Title: Protein content of mouse 32D myeloid progenitor cells expressing the wild-type G-CSF receptor after brief G-CSF stimulation (rows 1–346 of 1040)

32D is a mouse myeloid progenitor cell line from bone marrow that needs interleukin-3 to grow. Here it was transduced with a retrovirus carrying the wild-type granulocyte colony-stimulating factor receptor (G-CSFR, encoded by CSF3R) and GFP, and the transduced cells were sorted. The cells were serum-starved for 6 hours and then stimulated with G-CSF for 15 minutes before lysis. G-CSFR is the main receptor driving neutrophil production.

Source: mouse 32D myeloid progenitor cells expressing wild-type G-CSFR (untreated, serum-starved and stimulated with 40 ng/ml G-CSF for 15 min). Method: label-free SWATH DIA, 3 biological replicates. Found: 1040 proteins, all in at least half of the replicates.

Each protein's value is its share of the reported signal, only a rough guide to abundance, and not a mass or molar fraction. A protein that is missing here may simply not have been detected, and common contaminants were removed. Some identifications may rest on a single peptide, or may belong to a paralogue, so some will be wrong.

• H4c1 Histone H4	20000 ppm
• Actb Actin, cytoplasmic 1	19000 ppm
• Ldha L-lactate dehydrogenase A chain	17000 ppm
• Pkm Pyruvate kinase PKM	15000 ppm
• Eef1a1 Elongation factor 1-alpha 1	14000 ppm
• Lcp1 Plastin-2	13000 ppm
• Ftl1 Ferritin light chain 1	12000 ppm
• Ncl Nucleolin	11000 ppm
• Atp5f1b ATP synthase F(1) complex catalytic subunit beta, mitochondrial	11000 ppm
• Rps3 Small ribosomal subunit protein uS3	11000 ppm
• Cltc Clathrin heavy chain 1	10000 ppm
• Eef2 Elongation factor 2	10000 ppm
• Ppia Peptidyl-prolyl cis-trans isomerase A	10000 ppm
• Atp5f1a ATP synthase F(1) complex subunit alpha, mitochondrial	9800 ppm
• Hspa8 Heat shock cognate 71 kDa protein	9100 ppm
• Mdh2 Malate dehydrogenase, mitochondrial	8900 ppm
• Pdia3 Protein disulfide-isomerase A3	8700 ppm
• Myh9 Myosin-9	8400 ppm
• Slc25a5 ADP/ATP translocase 2	8300 ppm
• Hsp90b1 Endoplasmin	8000 ppm
• Tln1 Talin-1	7900 ppm
• Anxa5 Annexin A5	7700 ppm
• Calr Calreticulin	7700 ppm
• Esyt1 Extended synaptotagmin-1	6800 ppm
• Tkt Transketolase	6700 ppm
• Hsp90aa1 Heat shock protein HSP 90-alpha	6700 ppm
• Hsp90ab1 Heat shock protein HSP 90-beta	6200 ppm
• Prdx1 Peroxiredoxin-1	6000 ppm
• Hspa5 Endoplasmic reticulum chaperone BiP	5900 ppm
• Gsto1 Glutathione S-transferase omega-1	5900 ppm
• Fermt3 Fermitin family homolog 3	5800 ppm
• Rps9 Small ribosomal subunit protein uS4	5700 ppm
• Tpi1 Triosephosphate isomerase	5700 ppm
• Lgals1 Galectin-1	5600 ppm
• Rpl7 Large ribosomal subunit protein uL30	5600 ppm
• Rack1 Small ribosomal subunit protein RACK1	5500 ppm
• P4hb Protein disulfide-isomerase	5500 ppm
• Rpn1 Dolichyl-diphosphooligosaccharide--protein glycosyltransferase subunit 1	5300 ppm
• Eno1 Alpha-enolase	5300 ppm
• Eef1g Elongation factor 1-gamma	5300 ppm
• Rpl4 Large ribosomal subunit protein uL4	5300 ppm
• Phb2 Prohibitin-2	5000 ppm
• Rcc2 Protein RCC2	4900 ppm
• Rps18 Small ribosomal subunit protein uS13	4900 ppm
• Hnrnpk Heterogeneous nuclear ribonucleoprotein K	4900 ppm
• Rpl27a Large ribosomal subunit protein uL15	4600 ppm
• Ddx5 Probable ATP-dependent RNA helicase DDX5	4600 ppm
• Cs Citrate synthase, mitochondrial	4100 ppm
• Serpinb1a Leukocyte elastase inhibitor A	3900 ppm
• Phb1 Prohibitin 1	3700 ppm
• Cfl1 Cofilin-1	3700 ppm
• Vat1 Synaptic vesicle membrane protein VAT-1 homolog	3700 ppm
• Rps8 Small ribosomal subunit protein eS8	3700 ppm
• Phgdh D-3-phosphoglycerate dehydrogenase	3600 ppm
• Hnrnpa2b1 Heterogeneous nuclear ribonucleoproteins A2/B1	3500 ppm
• Vcp Transitional endoplasmic reticulum ATPase	3500 ppm
• Vim Vimentin	3400 ppm
• Alad Delta-aminolevulinic acid dehydratase	3400 ppm
• Wars1 Tryptophan--tRNA ligase, cytoplasmic	3400 ppm
• Pcbp1 Poly(rC)-binding protein 1	3300 ppm
• Cct3 T-complex protein 1 subunit gamma	3200 ppm
• Vdac2 Non-selective voltage-gated ion channel VDAC2	3200 ppm
• Por NADPH--cytochrome P450 reductase	3100 ppm
• Rpsa Small ribosomal subunit protein uS2	3100 ppm
• Rpl26 Large ribosomal subunit protein uL24	3100 ppm
• Gpx1 Glutathione peroxidase 1	3000 ppm
• Snd1 Staphylococcal nuclease domain-containing protein 1	3000 ppm
• Rps10 Small ribosomal subunit protein eS10	3000 ppm
• Cct8 T-complex protein 1 subunit theta	3000 ppm
• Gdi2 Rab GDP dissociation inhibitor beta	2900 ppm
• Pabpc1 Polyadenylate-binding protein 1	2900 ppm
• Ywhaz 14-3-3 protein zeta/delta	2900 ppm
• Hspa9 Stress-70 protein, mitochondrial	2900 ppm
• Rab11b Ras-related protein Rab-11B	2800 ppm
• Aldh2 Aldehyde dehydrogenase, mitochondrial	2800 ppm
• Pdia6 Protein disulfide-isomerase A6	2800 ppm
• Anp32b Acidic leucine-rich nuclear phosphoprotein 32 family member B	2700 ppm
• Iqgap1 Ras GTPase-activating-like protein IQGAP1	2700 ppm
• Hspe1 10 kDa heat shock protein, mitochondrial	2700 ppm
• Gapdh Glyceraldehyde-3-phosphate dehydrogenase	2700 ppm
• Aco2 Aconitate hydratase, mitochondrial	2700 ppm
• Anxa6 Annexin A6	2700 ppm
• Rps3a Small ribosomal subunit protein eS1	2600 ppm
• Creg1 Protein CREG1	2600 ppm
• Rpl18 Large ribosomal subunit protein eL18	2600 ppm
• Rab7a Ras-related protein Rab-7a	2600 ppm
• Syncrip Heterogeneous nuclear ribonucleoprotein Q	2600 ppm
• Cct4 T-complex protein 1 subunit delta	2500 ppm
• Iars1 Isoleucine--tRNA ligase, cytoplasmic	2500 ppm
• Tgm2 Protein-glutamine gamma-glutamyltransferase 2	2500 ppm
• Rps13 Small ribosomal subunit protein uS15	2500 ppm
• Lonp1 Lon protease homolog, mitochondrial	2400 ppm
• Arpc4 Actin-related protein 2/3 complex subunit 4	2400 ppm
• G6pdx Glucose-6-phosphate 1-dehydrogenase X	2300 ppm
• Avil Advillin	2300 ppm
• Pa2g4 Proliferation-associated protein 2G4	2300 ppm
• Itga2b Integrin alpha-IIb	2300 ppm
• Hic2 Hypermethylated in cancer 2 protein	2300 ppm
• Rpl30 Large ribosomal subunit protein eL30	2300 ppm
• Tuba1b Tubulin alpha-1B chain	2300 ppm
• Ero1a ERO1-like protein alpha	2200 ppm
• Vdac1 Non-selective voltage-gated ion channel VDAC1	2200 ppm
• Rplp2 Large ribosomal subunit protein P2	2200 ppm
• Prdx5 Peroxiredoxin-5, mitochondrial	2200 ppm
• Aars1 Alanine--tRNA ligase, cytoplasmic	2200 ppm
• Atic Bifunctional purine biosynthesis protein ATIC	2200 ppm
• Ctsc Dipeptidyl peptidase 1	2100 ppm
• Cct2 T-complex protein 1 subunit beta	2100 ppm
• Rpl14 Large ribosomal subunit protein eL14	2100 ppm
• Vars1 Valine--tRNA ligase	2000 ppm
• Gars1 Glycine--tRNA ligase	2000 ppm
• Pcna Proliferating cell nuclear antigen	2000 ppm
• Ptprc Receptor-type tyrosine-protein phosphatase C	2000 ppm
• Psmd8 26S proteasome non-ATPase regulatory subunit 8	2000 ppm
• Hk1 Hexokinase-1	2000 ppm
• Atp5mf ATP synthase F(0) complex subunit f, mitochondrial	2000 ppm
• Eif3a Eukaryotic translation initiation factor 3 subunit A	2000 ppm
• Rps28 Small ribosomal subunit protein eS28	1900 ppm
• Prdx3 Thioredoxin-dependent peroxide reductase, mitochondrial	1900 ppm
• Copa Coatomer subunit alpha	1900 ppm
• Rplp0 Large ribosomal subunit protein uL10	1900 ppm
• Itgb3 Integrin beta-3	1900 ppm
• Fasn Fatty acid synthase	1900 ppm
• Pnp Purine nucleoside phosphorylase	1900 ppm
• Srsf1 Serine/arginine-rich splicing factor 1	1900 ppm
• Cand1 Cullin-associated NEDD8-dissociated protein 1	1900 ppm
• Rpl27 Large ribosomal subunit protein eL27	1900 ppm
• Slc25a11 Mitochondrial 2-oxoglutarate/malate carrier protein	1900 ppm
• Stip1 Stress-induced-phosphoprotein 1	1900 ppm
• Rpl9 Large ribosomal subunit protein uL6	1900 ppm
• Idh3a Isocitrate dehydrogenase [NAD] subunit alpha, mitochondrial	1800 ppm
• Slc25a4 ADP/ATP translocase 1	1800 ppm
• Dars1 Aspartate--tRNA ligase, cytoplasmic	1800 ppm
• Tcp1 T-complex protein 1 subunit alpha	1800 ppm
• Atp5po ATP synthase peripheral stalk subunit OSCP, mitochondrial	1800 ppm
• Pcbp2 Poly(rC)-binding protein 2	1800 ppm
• Ddx3x ATP-dependent RNA helicase DDX3X	1800 ppm
• Khsrp Far upstream element-binding protein 2	1800 ppm
• Prdx6 Peroxiredoxin-6	1800 ppm
• Eprs1 Bifunctional glutamate/proline--tRNA ligase	1800 ppm
• Eif3c Eukaryotic translation initiation factor 3 subunit C	1700 ppm
• Ppib Peptidyl-prolyl cis-trans isomerase B	1700 ppm
• Rps15a Small ribosomal subunit protein uS8	1700 ppm
• Mcm2 DNA replication licensing factor MCM2	1700 ppm
• Ran GTP-binding nuclear protein Ran	1700 ppm
• Ywhae 14-3-3 protein epsilon	1700 ppm
• Rpl13a Large ribosomal subunit protein uL13	1700 ppm
• Man2b1 Lysosomal alpha-mannosidase	1700 ppm
• Rac2 Ras-related C3 botulinum toxin substrate 2	1600 ppm
• Sf3b3 Splicing factor 3B subunit 3	1600 ppm
• Farsb Phenylalanine--tRNA ligase beta subunit	1600 ppm
• Etf1 Eukaryotic peptide chain release factor subunit 1	1600 ppm
• Sars1 Serine--tRNA ligase, cytoplasmic	1600 ppm
• Mcm7 DNA replication licensing factor MCM7	1600 ppm
• Hspd1 60 kDa heat shock protein, mitochondrial	1600 ppm
• Glud1 Glutamate dehydrogenase 1, mitochondrial	1600 ppm
• Rpl13 Large ribosomal subunit protein eL13	1600 ppm
• Rpl24 Large ribosomal subunit protein eL24	1600 ppm
• Psme1 Proteasome activator complex subunit 1	1500 ppm
• Lrrc59 Leucine-rich repeat-containing protein 59	1500 ppm
• Flna Filamin-A	1500 ppm
• Dld Dihydrolipoyl dehydrogenase, mitochondrial	1500 ppm
• Srm Spermidine synthase	1500 ppm
• Mthfd1l Monofunctional C1-tetrahydrofolate synthase, mitochondrial	1500 ppm
• Dync1h1 Cytoplasmic dynein 1 heavy chain 1	1500 ppm
• Dhx9 ATP-dependent RNA helicase A	1500 ppm
• Rpl7a Large ribosomal subunit protein eL8	1500 ppm
• Psmb8 Proteasome subunit beta type-8	1500 ppm
• Hsd17b4 Peroxisomal multifunctional enzyme type 2	1500 ppm
• Etfb Electron transfer flavoprotein subunit beta	1400 ppm
• Hnrnpc Heterogeneous nuclear ribonucleoproteins C1/C2	1400 ppm
• Api5 Apoptosis inhibitor 5	1400 ppm
• Eif4a1 Eukaryotic initiation factor 4A-I	1400 ppm
• Acot7 Cytosolic acyl coenzyme A thioester hydrolase	1400 ppm
• Ddost Dolichyl-diphosphooligosaccharide--protein glycosyltransferase 48 kDa subunit	1400 ppm
• Rps4x Small ribosomal subunit protein eS4	1400 ppm
• Impa1 Inositol monophosphatase 1	1400 ppm
• Ahcy Adenosylhomocysteinase	1300 ppm
• Pebp1 Phosphatidylethanolamine-binding protein 1	1300 ppm
• Vdac3 Non-selective voltage-gated ion channel VDAC3	1300 ppm
• Ddx6 Probable ATP-dependent RNA helicase DDX6	1300 ppm
• Mcm5 DNA replication licensing factor MCM5	1300 ppm
• Rnh1 Ribonuclease inhibitor	1300 ppm
• Kars1 Lysine--tRNA ligase	1300 ppm
• Stt3a Dolichyl-diphosphooligosaccharide--protein glycosyltransferase subunit STT3A	1300 ppm
• Lars1 Leucine--tRNA ligase, cytoplasmic	1300 ppm
• Fbl rRNA 2'-O-methyltransferase fibrillarin	1300 ppm
• Acly ATP-citrate synthase	1300 ppm
• Psma6 Proteasome subunit alpha type-6	1300 ppm
• Rpl6 Large ribosomal subunit protein eL6	1200 ppm
• Srsf3 Serine/arginine-rich splicing factor 3	1200 ppm
• Rps14 Small ribosomal subunit protein uS11	1200 ppm
• Eif5a Eukaryotic translation initiation factor 5A-1	1200 ppm
• Pdlim5 PDZ and LIM domain protein 5	1200 ppm
• Psmd2 26S proteasome non-ATPase regulatory subunit 2	1200 ppm
• Rars1 Arginine--tRNA ligase, cytoplasmic	1200 ppm
• Septin9 Septin-9	1200 ppm
• Ddx21 Nucleolar RNA helicase 2	1200 ppm
• Nsf Vesicle-fusing ATPase	1200 ppm
• Rps7 Small ribosomal subunit protein eS7	1200 ppm
• Arhgdib Rho GDP-dissociation inhibitor 2	1200 ppm
• Atp6v1a V-type proton ATPase catalytic subunit A	1200 ppm
• Rps19 Small ribosomal subunit protein eS19	1200 ppm
• Rpl22 Large ribosomal subunit protein eL22	1200 ppm
• Rps23 Small ribosomal subunit protein uS12	1200 ppm
• Capzb F-actin-capping protein subunit beta	1200 ppm
• Fubp1 Far upstream element-binding protein 1	1100 ppm
• Idi1 Isopentenyl-diphosphate Delta-isomerase 1	1100 ppm
• Psmb2 Proteasome subunit beta type-2	1100 ppm
• St13 Hsc70-interacting protein	1100 ppm
• Uba1 Ubiquitin-like modifier-activating enzyme 1	1100 ppm
• Pfas Phosphoribosylformylglycinamidine synthase	1100 ppm
• Rab6a Ras-related protein Rab-6A	1100 ppm
• Gpi Glucose-6-phosphate isomerase	1100 ppm
• Tpt1 Translationally-controlled tumor protein	1100 ppm
• Pdcd6ip Programmed cell death 6-interacting protein	1100 ppm
• Lta4h Leukotriene A-4 hydrolase	1100 ppm
• Ppp2ca Serine/threonine-protein phosphatase 2A catalytic subunit alpha isoform	1100 ppm
• Glo1 Lactoylglutathione lyase	1100 ppm
• Ube2n Ubiquitin-conjugating enzyme E2 N	1100 ppm
• Etfa Electron transfer flavoprotein subunit alpha, mitochondrial	1100 ppm
• Coro1a Coronin-1A	1100 ppm
• Cmpk1 UMP-CMP kinase	1100 ppm
• Gnai2 Guanine nucleotide-binding protein G(i) subunit alpha-2	1100 ppm
• Ssb Lupus La protein homolog	1100 ppm
• Aacs Acetoacetyl-CoA synthetase	1000 ppm
• Nars1 Asparagine--tRNA ligase, cytoplasmic	1000 ppm
• Psma4 Proteasome subunit alpha type-4	1000 ppm
• Pafah1b2 Platelet-activating factor acetylhydrolase IB subunit alpha2	1000 ppm
• Acat1 Acetyl-CoA acetyltransferase, mitochondrial	1000 ppm
• Mthfd1 C-1-tetrahydrofolate synthase, cytoplasmic	1000 ppm
• Rpl36 Large ribosomal subunit protein eL36	1000 ppm
• Trap1 Heat shock protein 75 kDa, mitochondrial	1000 ppm
• Hnrnpab Heterogeneous nuclear ribonucleoprotein A/B	1000 ppm
• Eef1d Elongation factor 1-delta	1000 ppm
• Ddx1 ATP-dependent RNA helicase DDX1	1000 ppm
• Hspa4 Heat shock 70 kDa protein 4	1000 ppm
• Got1 Aspartate aminotransferase, cytoplasmic	1000 ppm
• Psmb1 Proteasome subunit beta type-1	1000 ppm
• Eml2 Echinoderm microtubule-associated protein-like 2	1000 ppm
• Aldh9a1 4-trimethylaminobutyraldehyde dehydrogenase	980 ppm
• Cisd2 CDGSH iron-sulfur domain-containing protein 2	980 ppm
• Rpl18a Large ribosomal subunit protein eL20	980 ppm
• Rps2 Small ribosomal subunit protein uS5	980 ppm
• Hnrnpu Heterogeneous nuclear ribonucleoprotein U	970 ppm
• Prpf8 Pre-mRNA-processing-splicing factor 8	970 ppm
• Acaa2 3-ketoacyl-CoA thiolase, mitochondrial	970 ppm
• Psma3 Proteasome subunit alpha type-3	960 ppm
• Bzw1 eIF5-mimic protein 2	950 ppm
• Ruvbl2 RuvB-like 2	950 ppm
• Ptpn6 Tyrosine-protein phosphatase non-receptor type 6	950 ppm
• Padi4 Protein-arginine deiminase type-4	940 ppm
• Adsl Adenylosuccinate lyase	940 ppm
• Psma5 Proteasome subunit alpha type-5	930 ppm
• Bub3 Mitotic checkpoint protein BUB3	930 ppm
• Clic1 Chloride intracellular channel protein 1	920 ppm
• Txn Thioredoxin	920 ppm
• Hdac1 Histone deacetylase 1	920 ppm
• Pafah1b1 Platelet-activating factor acetylhydrolase IB subunit beta	910 ppm
• Mybbp1a Myb-binding protein 1A	910 ppm
• Rpl23a Large ribosomal subunit protein uL23	910 ppm
• Snrpn Small nuclear ribonucleoprotein-associated protein N	910 ppm
• Snrnp200 U5 small nuclear ribonucleoprotein 200 kDa helicase	900 ppm
• Canx Calnexin	890 ppm
• Msn Moesin	890 ppm
• Hprt1 Hypoxanthine-guanine phosphoribosyltransferase	880 ppm
• Cct5 T-complex protein 1 subunit epsilon	870 ppm
• Pgls 6-phosphogluconolactonase	870 ppm
• Eif3e Eukaryotic translation initiation factor 3 subunit E	860 ppm
• Npc2 NPC intracellular cholesterol transporter 2	860 ppm
• Srsf7 Serine/arginine-rich splicing factor 7	860 ppm
• Sh3bgrl Adapter Sh3bgrl	860 ppm
• Immt MICOS complex subunit Mic60	850 ppm
• Ndufs1 NADH-ubiquinone oxidoreductase 75 kDa subunit, mitochondrial	850 ppm
• Rab2a Ras-related protein Rab-2A	840 ppm
• Rpl17 Large ribosomal subunit protein uL22	840 ppm
• Eif4a3 Eukaryotic initiation factor 4A-III	840 ppm
• Rps11 Small ribosomal subunit protein uS17	830 ppm
• Arf1 ADP-ribosylation factor 1	830 ppm
• Ilf2 Interleukin enhancer-binding factor 2	830 ppm
• Pgam1 Phosphoglycerate mutase 1	820 ppm
• Rpl21 Large ribosomal subunit protein eL21	820 ppm
• Psmd3 26S proteasome non-ATPase regulatory subunit 3	820 ppm
• Vps35 Vacuolar protein sorting-associated protein 35	810 ppm
• Ehd4 EH domain-containing protein 4	810 ppm
• Usp5 Ubiquitin carboxyl-terminal hydrolase 5	810 ppm
• Tfrc Transferrin receptor protein 1	810 ppm
• Tufm Elongation factor Tu, mitochondrial	800 ppm
• Aldh18a1 Delta-1-pyrroline-5-carboxylate synthase	790 ppm
• Pfkp ATP-dependent 6-phosphofructokinase, platelet type	790 ppm
• Dlst Dihydrolipoyllysine-residue succinyltransferase component of 2-oxoglutarate dehydrogenase complex, mitochondrial	770 ppm
• Rps25 Small ribosomal subunit protein eS25	770 ppm
• Pgk1 Phosphoglycerate kinase 1	770 ppm
• Sod1 Superoxide dismutase [Cu-Zn]	770 ppm
• Tars1 Threonine--tRNA ligase 1, cytoplasmic	760 ppm
• Sdhb Succinate dehydrogenase [ubiquinone] iron-sulfur subunit, mitochondrial	760 ppm
• Dynll2 Dynein light chain 2, cytoplasmic	760 ppm
• Psmd14 26S proteasome non-ATPase regulatory subunit 14	750 ppm
• Ube2k Ubiquitin-conjugating enzyme E2 K	750 ppm
• Tardbp TAR DNA-binding protein 43	750 ppm
• Lman2 Vesicular integral-membrane protein VIP36	750 ppm
• Cct7 T-complex protein 1 subunit eta	750 ppm
• Ola1 Obg-like ATPase 1	750 ppm
• Mat2b Methionine adenosyltransferase 2 subunit beta	740 ppm
• Ganab Neutral alpha-glucosidase AB	740 ppm
• Comt Catechol O-methyltransferase	740 ppm
• Eif2s3x Eukaryotic translation initiation factor 2 subunit 3, X-linked	740 ppm
• P10404 MLV-related proviral Env polyprotein	740 ppm
• Eif3f Eukaryotic translation initiation factor 3 subunit F	730 ppm
• Sptbn1 Spectrin beta chain, non-erythrocytic 1	730 ppm
• Rps12 Small ribosomal subunit protein eS12	730 ppm
• Tmed10 Transmembrane emp24 domain-containing protein 10	730 ppm
• Gsr Glutathione reductase, mitochondrial	730 ppm
• Psmd11 26S proteasome non-ATPase regulatory subunit 11	720 ppm
• Osbpl8 Oxysterol-binding protein-related protein 8	710 ppm
• Rpl12 Large ribosomal subunit protein uL11	710 ppm
• Ak2 Adenylate kinase 2, mitochondrial	710 ppm
• Mcm6 DNA replication licensing factor MCM6	710 ppm
• Slc18a2 Synaptic vesicular amine transporter	710 ppm
• Aifm1 Apoptosis-inducing factor 1, mitochondrial	700 ppm
• Glrx3 Glutaredoxin-3	700 ppm
• Dpysl2 Dihydropyrimidinase-related protein 2	700 ppm
• Ppa1 Inorganic pyrophosphatase	700 ppm
• Abracl Costars family protein ABRACL	690 ppm
• Sf3b1 Splicing factor 3B subunit 1	690 ppm
• Idh2 Isocitrate dehydrogenase [NADP], mitochondrial	680 ppm
• Ptbp1 Polypyrimidine tract-binding protein 1	670 ppm
• Blmh Bleomycin hydrolase	670 ppm
• Tuba4a Tubulin alpha-4A chain	670 ppm
• Rpl3 Large ribosomal subunit protein uL3	660 ppm
• Arl6ip5 PRA1 family protein 3	660 ppm
• Vapa Vesicle-associated membrane protein-associated protein A	660 ppm
• Slc25a1 Tricarboxylate transport protein, mitochondrial	660 ppm
• Atp1a1 Sodium/potassium-transporting ATPase subunit alpha-1	660 ppm
• Mlec Malectin	650 ppm
• Pdha1 Pyruvate dehydrogenase E1 component subunit alpha, somatic form, mitochondrial	650 ppm
• Lamp2 Lysosome-associated membrane glycoprotein 2	650 ppm
• Dad1 Dolichyl-diphosphooligosaccharide--protein glycosyltransferase subunit DAD1	650 ppm
• Trim28 Transcription intermediary factor 1-beta	650 ppm
• Xpnpep1 Xaa-Pro aminopeptidase 1	650 ppm
• Sptan1 Spectrin alpha chain, non-erythrocytic 1	650 ppm
• Asph Aspartyl/asparaginyl beta-hydroxylase	640 ppm
• Lrpprc Leucine-rich PPR motif-containing protein, mitochondrial	640 ppm
• Adss2 Adenylosuccinate synthetase isozyme 2	640 ppm
• Vps4b Vacuolar protein sorting-associated protein 4B	640 ppm
• Dnm2 Dynamin-2	640 ppm

Glycolytic enzymes (Ldha, Pkm, Tpi1, Eno1), translation factors, histone H4 and chaperones rank highest, as expected for a proliferating cultured line. Leukocyte proteins such as L-plastin (Lcp1), kindlin-3 (Fermt3), CD45 (Ptprc) and the neutrophil elastase inhibitor Serpinb1a fit its hematopoietic myeloid origin.